## Apolipoprotein A-II (Apoa2), Mus musculus [P09813]

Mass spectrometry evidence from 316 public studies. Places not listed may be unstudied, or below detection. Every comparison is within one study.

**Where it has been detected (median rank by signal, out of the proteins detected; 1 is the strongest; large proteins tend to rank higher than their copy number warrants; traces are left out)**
blood plasma	rank 18 of 450 (20 studies, middle half 11 to 32)
synovial fluid	rank 57 of 2000 (1 study)
blood serum	rank 24 of 310 (6 studies, 5 to 40)
ascites	rank 59 of 1500 (2 studies, 58 to 60)
blood plasma (Mus musculus with Candida albicans)	rank 34 of 450 (1 study)
forepaw	rank 84 of 1800 (1 study)
cerebrospinal fluid	rank 70 of 1100 (7 studies, 33 to 680)
amniotic fluid	rank 50 of 530 (1 study)
middle cerebral artery	rank 86 of 1100 (1 study)
small mesenteric artery	rank 93 of 1100 (1 study)
right atrium	rank 260 of 5500 (1 study)
left atrium	rank 260 of 5500 (1 study)
subcutaneous white adipose tissue	rank 290 of 6100 (3 studies, 79 to 610)
epididymal white adipose tissue	rank 280 of 5500 (4 studies, 120 to 1500)
afferent mesenteric lymph	rank 73 of 330 (1 study)
peritoneal fluid	rank 51 of 160 (1 study)
sperm	rank 210 of 2700 (1 study)
efferent mesenteric lymph	rank 79 of 350 (1 study)
intestinal crypts	rank 360 of 4100 (1 study)
gastrocnemius muscle	rank 360 of 4100 (3 studies, 360 to 600)
cochlea	rank 220 of 1300 (1 study)
gonadal adipose tissue	rank 500 of 6400 (1 study)
oral lavage	rank 88 of 200 (1 study)
aorta	rank 340 of 2800 (6 studies, 11 to 650)
heart left ventricle	rank 340 of 2900 (5 studies, 280 to 2300)
right ventricle	rank 460 of 4900 (3 studies, 400 to 950)
bone marrow	rank 580 of 7600 (2 studies, 420 to 740)
skin	rank 500 of 5500 (2 studies, 170 to 840)
pancreatic ductal adenocarcinoma xenograft (Homo sapiens with Mus musculus)	rank 430 of 2800 (1 study)
heart	rank 520 of 3800 (28 studies, middle half 340 to 1100)
gonadal white adipose tissue	rank 270 of 1000 (1 study)
quadriceps muscle	rank 580 of 4200 (2 studies, 550 to 610)
kidney abscess (Mus musculus with Staphylococcus aureus)	rank 410 of 2100 (1 study)
neuroblastoma tumor	rank 860 of 8200 (2 studies, 190 to 1500)
hypothalamus	rank 750 of 6200 (4 studies, 360 to 1900)
ovary	rank 830 of 6900 (2 studies, 810 to 850)
left ventricle	rank 720 of 4800 (5 studies, 330 to 850)
tibialis anterior muscle	rank 400 of 1400 (2 studies, 390 to 400)
kidney cortex	rank 480 of 1800 (1 study)
glomerulus	rank 900 of 6100 (3 studies, 190 to 2500)
prostate	rank 650 of 3100 (2 studies, 350 to 960)
lung	rank 860 of 5400 (16 studies, middle half 470 to 1500)
brain interstitial fluid	rank 270 of 510 (1 study)
intestine	rank 1000 of 7600 (3 studies, 430 to 1300)
intestinal juice	rank 230 of 370 (1 study)
abscess interface (Mus musculus with Staphylococcus aureus)	rank 580 of 2200 (1 study)
cornea	rank 380 of 880 (1 study)
spinal cord	rank 760 of 3500 (3 studies, 390 to 4400)
skeletal muscle	rank 810 of 3600 (13 studies, middle half 450 to 1200)
kidney	rank 1000 of 5800 (18 studies, middle half 640 to 1600)
cerebellum	rank 920 of 4500 (4 studies, 330 to 1800)
liver	rank 950 of 4800 (74 studies, middle half 500 to 1800)
bloodstream-form parasites (Trypanosoma brucei brucei with Mus musculus)	rank 1000 of 5300 (1 study)
cornea (Mus musculus with Homo sapiens)	rank 420 of 830 (1 study)
cecal submucosal edema	rank 690 of 2100 (1 study)
urine	rank 690 of 2000 (1 study)
brown adipose tissue	rank 1100 of 4600 (7 studies, 360 to 3200)
visceral adipose tissue	rank 1300 of 6300 (2 studies, 500 to 2000)
subcutaneous adipose tissue	rank 1300 of 6200 (2 studies, 540 to 2100)
saliva	rank 920 of 2700 (1 study)
testis	rank 1600 of 7200 (6 studies, 220 to 3500)
olfactory bulb	rank 1100 of 3600 (1 study)
mammary xenograft tumor (Homo sapiens with Mus musculus)	rank 1700 of 8100 (1 study)
jejunum	rank 1600 of 6700 (2 studies, 1300 to 1900)
back skin	rank 1200 of 3600 (1 study)
spleen	rank 1900 of 8100 (7 studies, 590 to 5600)
stomach	rank 1900 of 7700 (3 studies, 1500 to 2000)
cecal contents (microbial community with Mus musculus)	rank 920 of 1800 (1 study)
gonadal white adipocytes	rank 1900 of 7600 (1 study)
colon	rank 1600 of 5100 (6 studies, 740 to 6100)
tendon	rank 1100 of 2300 (1 study)
hepatocytes	rank 1400 of 3900 (3 studies, 400 to 1900)
sciatic nerve	rank 2000 of 6400 (5 studies, 600 to 3200)
bronchoalveolar lavage fluid	rank 1100 of 1900 (2 studies, 310 to 1900)
muscle	rank 1500 of 3500 (1 study)
pancreas	rank 1700 of 4200 (2 studies, 250 to 3100)
dorsal root ganglion	rank 2300 of 7900 (3 studies, 2100 to 3400)
hippocampus	rank 1700 of 4100 (13 studies, middle half 940 to 2300)
cardiac outflow tract	rank 2200 of 6200 (1 study)
sublingual gland	rank 1700 of 3900 (1 study)
ventral tegmental area	rank 1600 of 3200 (1 study)
small intestine	rank 2200 of 6000 (2 studies, 1900 to 2600)
cecum	rank 1900 of 4200 (1 study)
cortex	rank 1600 of 2900 (2 studies, 750 to 2400)
brain	rank 2300 of 6300 (10 studies, middle half 1800 to 3600)
submandibular gland	rank 1900 of 3900 (1 study)
cerebral cortex	rank 2400 of 5900 (6 studies, 990 to 4200)
dentate gyrus	rank 2300 of 4700 (1 study)
large intestine	rank 3000 of 7300 (1 study)
ileum	rank 2900 of 6100 (1 study)
lung tumor	rank 2700 of 5000 (2 studies, 1900 to 3600)
embryo head	rank 3900 of 7400 (1 study)
colon epithelium (Mus musculus with Citrobacter rodentium)	rank 3600 of 6300 (1 study)
thoracic aorta	rank 3000 of 4400 (2 studies, 580 to 5400)
thymus	rank 4000 of 7900 (2 studies, 3100 to 5000)
astrocytes	rank 3600 of 6100 (1 study)
colon epithelial cells	rank 3900 of 6800 (3 studies, 1700 to 5000)
diaphragm	rank 3700 of 6100 (1 study)
proximal colon	rank 3900 of 5900 (1 study)
thalamus	rank 5500 of 8800 (1 study)

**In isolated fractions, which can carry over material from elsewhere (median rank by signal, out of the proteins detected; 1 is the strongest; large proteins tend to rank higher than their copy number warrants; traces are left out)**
spleen, amyloid fibrils	rank 1 of 77 (1 study)
blood plasma, VLDL	rank 3 of 170 (1 study)
blood plasma, extracellular vesicles	rank 22 of 1500 (3 studies, 6 to 83)
blood serum, chylomicrons	rank 11 of 320 (1 study)
bronchoalveolar lavage fluid, extracellular vesicles	rank 12 of 330 (1 study)
blood serum, depleted of abundant proteins	rank 22 of 740 (5 studies, 2 to 98)
blood serum, VLDL	rank 30 of 960 (1 study)
blood serum, LDL	rank 21 of 400 (1 study)
blood serum, HDL	rank 33 of 610 (1 study)
blood plasma, depleted of abundant proteins	rank 36 of 120 (1 study)
kidney, nuclear extract	rank 410 of 7200 (1 study)
brain, peptide fraction (molecular weight cut-off filtrate)	rank 150 of 680 (1 study)
Engelbreth-Holm-Swarm sarcoma, extracellular matrix	rank 250 of 1600 (1 study)
pancreas, peptide fraction (molecular weight cut-off filtrate)	rank 140 of 510 (1 study)
lung, insoluble fraction	rank 280 of 2000 (1 study)
lung, nuclear extract	rank 670 of 7400 (1 study)
sciatic nerve, myelin	rank 270 of 1000 (1 study)
heart, membranes	rank 540 of 3800 (2 studies, 280 to 790)
liver, membranes	rank 520 of 3500 (1 study)
liver, mitochondria	rank 420 of 2100 (2 studies, 180 to 650)
adipocytes, extracellular vesicles	rank 510 of 1800 (1 study)
liver, nuclear extract	rank 1200 of 6500 (1 study)
inferior colliculus, synaptosome-enriched P2 fraction	rank 1300 of 4700 (1 study)

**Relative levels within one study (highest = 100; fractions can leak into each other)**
lung 100, heart 70, liver 49, kidney 46, down to telencephalon 21
liver 100, kidney 52, brain 36
cerebellum 100, cerebral cortex 53, hippocampus 48
liver 100, kidney 90, brain 22
liver 100, subcutaneous white adipose tissue 92, heart 75, kidney 58, down to large intestine 4
dorsal root ganglion 100, sciatic nerve 52, paw skin 13

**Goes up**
aorta of C57BL/6J mice; LPS (4 h) vs saline: 3.3-fold (n=3)
aorta segments of adult male Apoe-/- mice; angiotensin II infusion vs saline: 1.6-fold (n=48)
aorta segments of adult male Ldlr-/- mice; angiotensin II infusion vs saline: 1.9-fold (n=48)
blood plasma of male C57BL/6J mice; high-fat diet vs chow diet, both without exercise: 1.7-fold (n=11)
blood plasma of mice; Stab2 knockout vs wild type: 1.7-fold (n=5)
bronchoalveolar lavage fluid of mice after intratracheal instillation; carbon black (162 µg, day 1) vs vehicle control: quantified only in carbon black day 1 (n=3)
EpCAM+ colonic epithelial cells sorted from distal colon of C57BL/6 mice; wild-type C. rodentium-attached cells (6 dpi) vs uninfected: 3.8-fold (n=3)
EpCAM+ colonic epithelial cells sorted from distal colon of C57BL/6 mice; CRM12 C. rodentium-attached cells (6 dpi) vs uninfected: 3.7-fold (n=3)
distal colon of mice; treated vs untreated: 4-fold (n=8)
intestinal epithelial cells isolated from the colon of mice; wild-type Citrobacter rodentium infection vs uninfected: 1.8-fold (n=2)
liver of LAP-tTA/tetO-MYC mice; MYC-driven hepatocellular carcinoma (MYC on) vs normal liver (MYC off): 3.6-fold (n=9)
liver tissue of adult male C57BL/6N mice on a high-fat diet vs liver tissue of adult male C57BL/6N mice on a chow diet; high-fat diet vs chow diet, both vehicle-treated: 1.6-fold (n=3)
liver of mice; advanced NASH (fibrotic) vs normal: 1.7-fold (n=8)
lung of adult C57BL/6J mice; bleomycin (21 days) vs PBS, in wild type: 1.3-fold (n=3)
pancreas of C57BL/6J mice; high-fat diet vs low-fat diet: 2.8-fold (n=12)
pancreas of mice; cerulein-induced acute pancreatitis vs sham: 2.8-fold (n=6)
right ventricle of mice; Pkp2 conditional knockout vs control: 1.8-fold (n=5)
small intestinal crypts of male mice; 26-month-old vs young: 21-fold (n=4)
spleen of C57BL/6J mice; 8 weeks vs 4 weeks of age: 1.9-fold (n=10)
tears of adult female mice; corneal abrasion (18 h) vs basal, in Pax6+/- mutant mice: quantified only in Female mutant abraded (n=5)
testis of 11-month-old male mice; human aromatase overexpression (AROM+) vs wild type: 3.3-fold (n=3)

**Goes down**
amniotic fluid of mouse fetuses; day 15 vs day 13: 1.8-fold (n=3)
blood plasma of C57BL/6J wild-type mice; Candida albicans infection vs naive, in wild-type mice: 4-fold (n=6)
blood plasma of 8-week-old C57BL/6J wild-type mice; yeast infection (72 h) vs naive, in wild-type mice: 4-fold (n=6)
blood plasma of C57BL/6 (Black) mice; 5 days after Trypanosoma brucei brucei infection vs before infection, in control Black mice: 3.2-fold (n=4)
blood plasma of haptoglobin-knockout mice; 5 days after Trypanosoma brucei brucei infection vs before infection, in haptoglobin-knockout mice: 3.2-fold (n=4)
blood plasma of C57BL/6 (Black) mice; 12 days after Trypanosoma brucei brucei infection vs before infection, in control Black mice: 3-fold (n=3)
blood plasma of haptoglobin-knockout mice; 12 days after Trypanosoma brucei brucei infection vs before infection, in haptoglobin-knockout mice: 1.9-fold (n=3)
serum of adult male DBA/2 mice; malaria-associated ARDS at 7 days post-infection vs uninfected control: 3.2-fold (n=4)
serum of adult male DBA/2 mice; malaria-associated ARDS at 9 days post-infection vs uninfected control: 4.2-fold (n=4)
DTT/ACN-treated serum of adult male DBA/2 mice; malaria-associated ARDS at 7 days post-infection vs uninfected control: 1.9-fold (n=4)
TCA/acetone-precipitated serum of adult male DBA/2 mice; malaria-associated ARDS at 7 days post-infection vs uninfected control: 2.5-fold (n=4)
TCA/acetone-precipitated serum of adult male DBA/2 mice; malaria-associated ARDS at 9 days post-infection vs uninfected control: 6.3-fold (n=4)
serum of mice; H. pylori gavage (4 weeks) vs water gavage: 1.6-fold (n=6)
cochleae of male BALB/c mice vs cochleae of adult male BALB/c mice; neonatal vs normal-hearing adult: 4.2-fold (n=3)
forepaws of mice; RDEB vs wild type, 3-4 weeks old: 5.5-fold (n=3)
ultrapure mitochondria isolated from hearts of 17-week-old mice; Ssbp1 knockout vs control: 2.2-fold (n=5)
heart tissue of mice; heterozygous Chchd10 mutant knock-in vs wild type: 1.6-fold (n=4)
hearts of mice; AAV wild-type Rbm20 vs PBS, in wild-type mice: 1.4-fold (n=4)
kidney of C57BL/6J mice; 4 weeks vs 1 week of age: 1.8-fold (n=10)
mitochondria isolated from liver of adult C3H/HeJ mice; DEN-induced tumor vs saline-treated liver: 1.6-fold (n=8)
livers of adult female mice after 24 h fasting; hepatocyte Tsc1 knockout with RagA GTP vs wild type: 1.5-fold (n=4)
liver of adult male CD2F1 mice; C26 tumour-bearing cachexia vs PBS control, both vehicle-treated: 2-fold (n=4)
liver of mice; long-acting glucagon analogue vs vehicle, chow diet: 1.7-fold (n=4)
liver of mice; partial hepatectomy vs control: 2.2-fold (n=7)
primary hepatocytes isolated from liver of adult male C57BL/6NTac mice and 2D-cultured vs liver of adult male C57BL/6NTac mice; 24 h 2D culture of primary hepatocytes vs whole liver: 6.4-fold (n=8)
white adipose tissue of mice; 5% protein vs 20% protein diet, both high-carbohydrate, wild type: 1.8-fold (n=4)

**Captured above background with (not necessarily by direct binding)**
lysosome immunoprecipitates from liver of adult mice; LysoTag (L+) lysosome IP vs control (L-) IP: 37-fold (n=3)

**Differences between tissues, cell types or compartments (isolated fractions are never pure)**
Mus musculus; dorsal spinal cord vs dorsal root ganglia: quantified only in DRG (n=6)
Mus musculus; heart vs skeletal muscle: 2.1-fold higher (n=4)
Mus musculus; villi vs crypts, both pair-fed: 3.1-fold higher (n=7)
Mus musculus; kidney vs brain: 4-fold higher (n=2)
Mus musculus nuclear extract; kidney vs liver, ZT4: 3.6-fold higher (n=3)
Mus musculus nuclear extract; kidney vs liver, ZT7: 2.5-fold higher (n=3)
Mus musculus; liver vs brain: 2.8-fold higher (n=2)
Mus musculus; liver vs brain: 4.5-fold higher (n=2)
Mus musculus membranes; lung vs liver: 3.2-fold higher (n=3)
Mus musculus nuclear extract; lung vs liver, ZT7: 1.8-fold higher (n=3)
Mus musculus; epithelial cell-enriched fraction vs whole jejunum tissue: 1.9-fold lower (n=9)